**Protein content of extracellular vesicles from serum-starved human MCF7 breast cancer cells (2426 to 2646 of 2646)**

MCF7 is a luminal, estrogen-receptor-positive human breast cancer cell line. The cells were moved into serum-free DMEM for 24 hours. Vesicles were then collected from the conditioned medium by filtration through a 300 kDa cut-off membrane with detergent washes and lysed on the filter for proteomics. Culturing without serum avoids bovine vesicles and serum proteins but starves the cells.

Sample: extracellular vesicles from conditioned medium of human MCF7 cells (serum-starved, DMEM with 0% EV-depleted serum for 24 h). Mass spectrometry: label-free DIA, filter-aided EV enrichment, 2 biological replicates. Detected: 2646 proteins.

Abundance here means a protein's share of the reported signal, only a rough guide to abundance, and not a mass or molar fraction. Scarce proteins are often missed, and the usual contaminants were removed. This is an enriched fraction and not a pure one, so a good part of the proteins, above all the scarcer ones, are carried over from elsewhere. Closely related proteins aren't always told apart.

| rank | gene name | accession | amount (ppm) | found in | known location |
| --- | --- | --- | --- | --- | --- |
| 2426 | FLAD1 | Q8NFF5 | 15 | 1/2 | mitochondrion and cytoplasm |
| 2427 | INTS9 | Q9NV88 | 15 | 2/2 | nucleus and cytoplasm |
| 2428 | SIK2 | Q9H0K1 | 14 | 1/2 | cytoplasm and endoplasmic reticulum |
| 2429 | EP400 | Q96L91 | 14 | 1/2 | nucleus |
| 2430 | PIR | O00625 | 14 | 2/2 | nucleus and cytoplasm |
| 2431 | GEMIN2 | O14893 | 14 | 1/2 | nucleus and gem |
| 2432 | AIF1L | Q9BQI0 | 14 | 2/2 | cytoplasm and cytoskeleton |
| 2433 | FARP1 | Q9Y4F1 | 14 | 2/2 | cell membrane and synapse |
| 2434 | ATL2 | Q8NHH9 | 14 | 1/2 | endoplasmic reticulum |
| 2435 | ATRX | P46100 | 14 | 1/2 | nucleus and chromosome |
| 2436 | ALDH2 | P05091 | 14 | 1/2 | mitochondrion |
| 2437 | TANC2 | Q9HCD6 | 14 | 2/2 | cell projection and dendritic spine |
| 2438 | DBN1 | Q16643 | 14 | 2/2 | cytoplasm and cell projection |
| 2439 | VMO1 | Q7Z5L0 | 14 | 1/2 | secreted |
| 2440 | EPHA7 | Q15375 | 14 | 2/2 | cell membrane |
| 2441 | TBCE | Q15813 | 14 | 2/2 | cytoplasm and cytoskeleton |
| 2442 | VAMP7 | P51809 | 14 | 1/2 | cytoplasmic vesicle and secretory vesicle membrane |
| 2443 | KIFC1 | Q9BW19 | 14 | 2/2 | nucleus and cytoplasm |
| 2444 | CDC42BPG | Q6DT37 | 14 | 2/2 | cytoplasm |
| 2445 | CYFIP2 | Q96F07 | 13 | 1/2 | cytoplasm and nucleus |
| 2446 | FCGBP | Q9Y6R7 | 13 | 1/2 | secreted |
| 2447 | ACADVL | P49748 | 13 | 1/2 | mitochondrion |
| 2448 | ACO2 | Q99798 | 13 | 2/2 | mitochondrion |
| 2449 | LAMC2 | Q13753 | 13 | 1/2 | secreted and extracellular space |
| 2450 | OVCA2 | Q8WZ82 | 13 | 1/2 |  |
| 2451 | METTL13 | Q8N6R0 | 13 | 2/2 | cytoplasm and nucleus |
| 2452 | RPTOR | Q8N122 | 13 | 1/2 | lysosome and cytoplasm |
| 2453 | ARHGAP12 | Q8IWW6 | 13 | 2/2 |  |
| 2454 | GATAD2B | Q8WXI9 | 13 | 1/2 | nucleus and chromosome |
| 2455 | DUSP3 | P51452 | 13 | 1/2 | nucleus and cytoplasm |
| 2456 | RIPK2 | O43353 | 13 | 1/2 | cytoplasm and cell membrane |
| 2457 | KIF21A | Q7Z4S6 | 13 | 1/2 | cytoplasm and cytoskeleton |
| 2458 | ZDHHC20 | Q5W0Z9 | 13 | 2/2 | Golgi and cell membrane |
| 2459 | PITHD1 | Q9GZP4 | 13 | 1/2 | cytoplasm |
| 2460 | HMGA1 | P17096 | 13 | 1/2 | nucleus and chromosome |
| 2461 | STAG2 | Q8N3U4 | 13 | 1/2 | nucleus and chromosome |
| 2462 | NOTCH2 | Q04721 | 13 | 2/2 | cell membrane and nucleus |
| 2463 | MARCKS | P29966 | 13 | 2/2 | cell membrane and cytoplasm |
| 2464 | USP48 | Q86UV5 | 13 | 1/2 | cytoplasm and nucleus |
| 2465 | MORC2 | Q9Y6X9 | 13 | 1/2 | nucleus and cytoplasm |
| 2466 | ARL6IP4 | Q66PJ3 | 13 | 1/2 | nucleus and nucleolus |
| 2467 | CELF1 | Q92879 | 13 | 1/2 | nucleus and cytoplasm |
| 2468 | ADAM15 | Q13444 | 13 | 2/2 | endomembrane system and cell junction |
| 2469 | TSEN34 | Q9BSV6 | 12 | 1/2 | nucleus and nucleolus |
| 2470 | EIF2AK2 | P19525 | 12 | 2/2 | cytoplasm and nucleus |
| 2471 | BCL9L | Q86UU0 | 12 | 1/2 | nucleus |
| 2472 | SNAP23 | O00161 | 12 | 1/2 | cell membrane and synapse |
| 2473 | AFDN | P55196 | 12 | 1/2 | cell junction and adherens junction |
| 2474 | CWF19L1 | Q69YN2 | 12 | 1/2 |  |
| 2475 | ZNF326 | Q5BKZ1 | 12 | 2/2 | nucleus |
| 2476 | VPS52 | Q8N1B4 | 12 | 2/2 | Golgi and endosome membrane |
| 2477 | RPF2 | Q9H7B2 | 12 | 2/2 | nucleus and nucleolus |
| 2478 | BIRC6 | Q9NR09 | 12 | 2/2 | Golgi and endosome |
| 2479 | TPRN | Q4KMQ1 | 12 | 2/2 | cell projection and stereocilium |
| 2480 | HNRNPLL | Q8WVV9 | 12 | 1/2 |  |
| 2481 | RFC4 | P35249 | 12 | 1/2 | nucleus |
| 2482 | HEXIM1 | O94992 | 12 | 1/2 | nucleus and cytoplasm |
| 2483 | PDS5A | Q29RF7 | 12 | 2/2 | nucleus |
| 2484 | SMU1 | Q2TAY7 | 12 | 1/2 | cytoplasm and nucleus |
| 2485 | DHRS4 | Q9BTZ2 | 12 | 1/2 | peroxisome and nucleus |
| 2486 | MGAT5 | Q09328 | 11 | 1/2 | Golgi and secreted |
| 2487 | MED1 | Q15648 | 11 | 1/2 | nucleus |
| 2488 | B4GAT1 | O43505 | 11 | 1/2 | Golgi |
| 2489 | PLEKHG3 | A1L390 | 11 | 1/2 | cytoplasm and cytoskeleton |
| 2490 | KTN1 | Q86UP2 | 11 | 2/2 | endoplasmic reticulum |
| 2491 | HEATR5B | Q9P2D3 | 11 | 2/2 | cytoplasm and perinuclear region |
| 2492 | GNPDA1 | P46926 | 11 | 1/2 | cytoplasm |
| 2493 | PEPD | P12955 | 11 | 1/2 |  |
| 2494 | MYD88 | Q99836 | 11 | 1/2 | cytoplasm and nucleus |
| 2495 | MTDH | Q86UE4 | 11 | 1/2 | endoplasmic reticulum and nucleus |
| 2496 | ARAP1 | Q96P48 | 11 | 1/2 | cytoplasm and Golgi |
| 2497 | CFDP1 | Q9UEE9 | 11 | 1/2 | chromosome and centromere |
| 2498 | TSEN54 | Q7Z6J9 | 11 | 1/2 | nucleus and nucleolus |
| 2499 | ALDH3A2 | P51648 | 11 | 1/2 | microsome membrane and endoplasmic reticulum |
| 2500 | SEPTIN5 | Q99719 | 11 | 1/2 | cytoplasm and cytoskeleton |
| 2501 | NBEAL2 | Q6ZNJ1 | 11 | 1/2 | endoplasmic reticulum |
| 2502 | RABEP2 | Q9H5N1 | 11 | 1/2 | cytoplasm and early endosome |
| 2503 | DDX47 | Q9H0S4 | 11 | 1/2 | nucleus and nucleolus |
| 2504 | NDRG2 | Q9UN36 | 11 | 1/2 | cytoplasm and perinuclear region |
| 2505 | CCDC6 | Q16204 | 11 | 1/2 | cytoplasm and cytoskeleton |
| 2506 | RHEB | Q15382 | 11 | 1/2 | endomembrane system and lysosome |
| 2507 | PFDN4 | Q9NQP4 | 10 | 2/2 | nucleus and cytoplasm |
| 2508 | ANKRD50 | Q9ULJ7 | 10 | 2/2 | endosome |
| 2509 | CAPN2 | P17655 | 10 | 1/2 | cytoplasm and cell membrane |
| 2510 | METTL3 | Q86U44 | 10 | 1/2 | nucleus and cytoplasm |
| 2511 | TNKS1BP1 | Q9C0C2 | 10 | 2/2 | nucleus and cytoplasm |
| 2512 | TPMT | P51580 | 10 | 1/2 | cytoplasm |
| 2513 | DIPK2A | Q8NDZ4 | 10 | 1/2 | cytoplasmic vesicle and copi-coated vesicle |
| 2514 | PYM1 | Q9BRP8 | 10 | 2/2 | cytoplasm and nucleus |
| 2515 | WDR70 | Q9NW82 | 10 | 1/2 |  |
| 2516 | HEBP2 | Q9Y5Z4 | 10 | 1/2 | cytoplasm and mitochondrion |
| 2517 | TUBB1 | Q9H4B7 | 9.9 | 1/2 | cytoplasm and cytoskeleton |
| 2518 | IGF2R | P11717 | 9.9 | 2/2 | Golgi and endosome membrane |
| 2519 | RAB3GAP2 | Q9H2M9 | 9.9 | 1/2 | cytoplasm and endoplasmic reticulum |
| 2520 | CALB1 | P05937 | 9.8 | 1/2 |  |
| 2521 | C4BPA | P04003 | 9.8 | 1/2 | secreted |
| 2522 | NCDN | Q9UBB6 | 9.7 | 1/2 | cytoplasm and cytosol |
| 2523 | ABCC1 | P33527 | 9.7 | 2/2 | cell membrane and basolateral cell membrane |
| 2524 | FAH | P16930 | 9.7 | 1/2 |  |
| 2525 | PPIL2 | Q13356 | 9.7 | 1/2 | nucleus |
| 2526 | MED12 | Q93074 | 9.7 | 1/2 | nucleus |
| 2527 | HK3 | P52790 | 9.7 | 1/2 |  |
| 2528 | TSPAN14 | Q8NG11 | 9.7 | 1/2 | cell membrane |
| 2529 | MAEA | Q7L5Y9 | 9.6 | 1/2 | cytoplasm and nucleus |
| 2530 | CSNK1G2/CSNK1G1/CSNK1G3 | P78368 | 9.6 | 1/2 | cytoplasm and cell cortex |
| 2531 | CALR | P27797 | 9.5 | 1/2 | endoplasmic reticulum and cytoplasm |
| 2532 | EEIG1 | Q5T9C2 | 9.5 | 1/2 | nucleus and cytoplasm |
| 2533 | KLK14 | Q9P0G3 | 9.5 | 1/2 | secreted and extracellular space |
| 2534 | MSH3 | P20585 | 9.5 | 1/2 |  |
| 2535 | CHMP4C | Q96CF2 | 9.4 | 1/2 | cytoplasm and cytosol |
| 2536 | DUT | P33316 | 9.4 | 1/2 | nucleus and mitochondrion |
| 2537 | CAVIN1 | Q6NZI2 | 9.4 | 1/2 | membrane and caveola |
| 2538 | MTMR1 | Q13613 | 9.3 | 1/2 | cell membrane and cytoplasm |
| 2539 | GDA | Q9Y2T3 | 9.3 | 1/2 |  |
| 2540 | NCAPH2 | Q6IBW4 | 9.3 | 1/2 | nucleus and chromosome |
| 2541 | EYA3 | Q99504 | 9.1 | 1/2 | cytoplasm and nucleus |
| 2542 | CRLF1 | O75462 | 9.1 | 1/2 | secreted |
| 2543 | PNN | Q9H307 | 9.1 | 1/2 | nucleus and cell junction |
| 2544 | QTRT1 | Q9BXR0 | 9.1 | 1/2 | cytoplasm and mitochondrion |
| 2545 | TBC1D9B | Q66K14 | 9.1 | 1/2 | membrane |
| 2546 | ABAT | P80404 | 9.1 | 2/2 | mitochondrion |
| 2547 | OSBPL9 | Q96SU4 | 9 | 1/2 | late endosome membrane and Golgi |
| 2548 | ZMYND8 | Q9ULU4 | 9 | 1/2 | nucleus and chromosome |
| 2549 | PLXNB2 | O15031 | 8.8 | 2/2 | cell membrane |
| 2550 | ACAA2 | P42765 | 8.8 | 1/2 | mitochondrion |
| 2551 | SLC16A1 | P53985 | 8.8 | 1/2 | cell membrane and basolateral cell membrane |
| 2552 | LRPPRC | P42704 | 8.8 | 1/2 | mitochondrion and nucleus |
| 2553 | KIF2C | Q99661 | 8.7 | 1/2 | cytoplasm and cytoskeleton |
| 2554 | MMP1 | P03956 | 8.7 | 1/2 | secreted and extracellular space |
| 2555 | ITSN2 | Q9NZM3 | 8.6 | 1/2 | cytoplasm |
| 2556 | GALNT6 | Q8NCL4 | 8.6 | 1/2 | Golgi |
| 2557 | RAP2C | Q9Y3L5 | 8.6 | 1/2 | cytoplasm and recycling endosome membrane |
| 2558 | SHOC2 | Q9UQ13 | 8.5 | 1/2 | cytoplasm and nucleus |
| 2559 | PDCD5 | O14737 | 8.4 | 1/2 |  |
| 2560 | SMAP2 | Q8WU79 | 8.3 | 1/2 | cytoplasm |
| 2561 | ANAPC5 | Q9UJX4 | 8.1 | 1/2 | nucleus and cytoplasm |
| 2562 | ERH | P84090 | 8.1 | 1/2 | nucleus |
| 2563 | DNAJC7 | Q99615 | 8.1 | 1/2 | cytoplasm and nucleus |
| 2564 | ATP6V1B1 | P15313 | 8.1 | 1/2 | apical cell membrane and basolateral cell membrane |
| 2565 | IPO9 | Q96P70 | 8.1 | 1/2 | cytoplasm and nucleus |
| 2566 | BTF3 | P20290 | 8 | 1/2 | cytoplasm and nucleus |
| 2567 | GPC4 | O75487 | 7.9 | 1/2 | cell membrane and secreted |
| 2568 | ICAM5 | Q9UMF0 | 7.9 | 1/2 | membrane |
| 2569 | RANBP9 | Q96S59 | 7.9 | 1/2 | cytoplasm and nucleus |
| 2570 | STAM2 | O75886 | 7.8 | 1/2 | cytoplasm and early endosome membrane |
| 2571 | AP1S3 | Q96PC3 | 7.8 | 1/2 | Golgi and cytoplasmic vesicle membrane |
| 2572 | LAMTOR1 | Q6IAA8 | 7.8 | 1/2 | lysosome and late endosome membrane |
| 2573 | COASY | Q13057 | 7.7 | 1/2 | cytoplasm and mitochondrion |
| 2574 | SCAF11 | Q99590 | 7.6 | 1/2 | nucleus |
| 2575 | NPEPL1 | Q8NDH3 | 7.6 | 1/2 |  |
| 2576 | PROM2 | Q8N271 | 7.5 | 1/2 | apical cell membrane and basolateral cell membrane |
| 2577 | GSTM2 | P28161 | 7.4 | 1/2 | cytoplasm |
| 2578 | RAB11FIP1 | Q6WKZ4 | 7 | 2/2 | recycling endosome and cytoplasmic vesicle |
| 2579 | CKAP4 | Q07065 | 6.9 | 1/2 | endoplasmic reticulum and cell membrane |
| 2580 | ISYNA1 | Q9NPH2 | 6.9 | 1/2 | cytoplasm |
| 2581 | RPN2 | P04844 | 6.9 | 1/2 | endoplasmic reticulum |
| 2582 | LPA | P08519 | 6.8 | 1/2 |  |
| 2583 | WDR91 | A4D1P6 | 6.8 | 1/2 | early endosome membrane and late endosome membrane |
| 2584 | NIFK | Q9BYG3 | 6.8 | 1/2 | nucleus and nucleolus |
| 2585 | ARHGAP36 | Q6ZRI8 | 6.7 | 1/2 |  |
| 2586 | PLXND1 | Q9Y4D7 | 6.7 | 1/2 | cell membrane and cell projection |
| 2587 | SMC6 | Q96SB8 | 6.6 | 1/2 | nucleus and chromosome |
| 2588 | CRYBG1 | Q9Y4K1 | 6.6 | 1/2 |  |
| 2589 | USP34 | Q70CQ2 | 6.6 | 1/2 |  |
| 2590 | METAP2 | P50579 | 6.6 | 1/2 | cytoplasm |
| 2591 | TCAF1 | Q9Y4C2 | 6.5 | 1/2 | cell membrane |
| 2592 | KLC4 | Q9NSK0 | 6.4 | 2/2 | cytoplasm and cytoskeleton |
| 2593 | WNK1 | Q9H4A3 | 6.4 | 1/2 | cytoplasm and nucleus |
| 2594 | FYCO1 | Q9BQS8 | 6.4 | 1/2 | cytoplasmic vesicle and autophagosome |
| 2595 | NCOR1 | O75376 | 6.4 | 1/2 | nucleus |
| 2596 | LIG3 | P49916 | 6.4 | 1/2 | mitochondrion and nucleus |
| 2597 | DAAM1 | Q9Y4D1 | 6.4 | 1/2 | cytoplasm and cytoskeleton |
| 2598 | TRRAP | Q9Y4A5 | 6.3 | 1/2 | nucleus |
| 2599 | MLEC | Q14165 | 6.2 | 1/2 | endoplasmic reticulum |
| 2600 | UACA | Q9BZF9 | 6.2 | 1/2 | nucleus and cytoplasm |
| 2601 | GUK1 | Q16774 | 6.2 | 1/2 | photoreceptor inner segment and cytoplasm |
| 2602 | F10 | P00742 | 6.2 | 1/2 | secreted |
| 2603 | ELAPOR1 | Q6UXG2 | 6.2 | 1/2 | cell membrane and late endosome membrane |
| 2604 | TAGLN | Q01995 | 6.1 | 1/2 | cytoplasm |
| 2605 | PPP1R3D | O95685 | 6 | 1/2 |  |
| 2606 | EPS15 | P42566 | 5.9 | 1/2 | cytoplasm and cell membrane |
| 2607 | DDR1 | Q08345 | 5.9 | 1/2 | cell membrane and secreted |
| 2608 | STAP2 | Q9UGK3 | 5.8 | 1/2 | cytoplasm |
| 2609 | NCKIPSD | Q9NZQ3 | 5.8 | 1/2 | nucleus |
| 2610 | DNAJC10 | Q8IXB1 | 5.7 | 1/2 | endoplasmic reticulum |
| 2611 | NUSAP1 | Q9BXS6 | 5.7 | 1/2 | cytoplasm and nucleus |
| 2612 | UBAP2 | Q5T6F2 | 5.6 | 1/2 | nucleus and chromosome |
| 2613 | PRRC2A | P48634 | 5.6 | 1/2 | cytoplasm and nucleus |
| 2614 | ZC3H18 | Q86VM9 | 5.6 | 1/2 | nucleus |
| 2615 | CDYL | Q9Y232 | 5.5 | 1/2 | nucleus and chromosome |
| 2616 | NEDD4L | Q96PU5 | 5.5 | 1/2 | cytoplasm and Golgi |
| 2617 | PCDHGC3 | Q9UN70 | 5.3 | 1/2 | cell membrane |
| 2618 | MED13 | Q9UHV7 | 5.3 | 1/2 | nucleus |
| 2619 | SCYL2 | Q6P3W7 | 5 | 1/2 | cytoplasmic vesicle and clathrin-coated vesicle |
| 2620 | BUD23 | O43709 | 5 | 1/2 | nucleus and nucleoplasm |
| 2621 | PLS3 | P13797 | 5 | 1/2 | cytoplasm |
| 2622 | UBR2 | Q8IWV8 | 4.9 | 1/2 | nucleus and chromosome |
| 2623 | COL6A2 | P12110 | 4.8 | 1/2 | secreted and extracellular space |
| 2624 | PFKFB2 | O60825 | 4.7 | 1/2 |  |
| 2625 | VPS50 | Q96JG6 | 4.7 | 1/2 | recycling endosome and membrane |
| 2626 | CYCS | P99999 | 4.7 | 1/2 | mitochondrion |
| 2627 | KDM3B | Q7LBC6 | 4.6 | 1/2 | nucleus |
| 2628 | ANGPTL4 | Q9BY76 | 4.6 | 1/2 | secreted and extracellular space |
| 2629 | PRIM2 | P49643 | 4.5 | 1/2 |  |
| 2630 | PSAP | P07602 | 4.4 | 1/2 | lysosome and secreted |
| 2631 | NUMB | P49757 | 4.4 | 1/2 | cell membrane and endosome membrane |
| 2632 | PCBD1 | P61457 | 4.2 | 1/2 | cytoplasm and nucleus |
| 2633 | PLCD3 | Q8N3E9 | 4 | 1/2 | membrane and cytoplasm |
| 2634 | PIN4 | Q9Y237 | 3.9 | 1/2 | nucleus and nucleolus |
| 2635 | CPT1A | P50416 | 3.8 | 1/2 | mitochondrion |
| 2636 | BCAM | P50895 | 3.6 | 1/2 | cell membrane |
| 2637 | MIOS | Q9NXC5 | 3.5 | 1/2 | lysosome |
| 2638 | ZC3H11A | O75152 | 3.4 | 1/2 | nucleus |
| 2639 | UPF2 | Q9HAU5 | 3.4 | 1/2 | cytoplasm and perinuclear region |
| 2640 | TBC1D15 | Q8TC07 | 3.2 | 1/2 | cytoplasm |
| 2641 | SERPINA6 | P08185 | 3.2 | 1/2 | secreted |
| 2642 | TMF1 | P82094 | 3.1 | 1/2 | cytoplasm and nucleus |
| 2643 | AFM | P43652 | 3 | 1/2 | secreted |
| 2644 | TTYH3 | Q9C0H2 | 2.4 | 1/2 | cell membrane |
| 2645 | SDC4 | P31431 | 1.9 | 1/2 | membrane and secreted |
| 2646 | SEC62 | Q99442 | 1.9 | 1/2 | endoplasmic reticulum |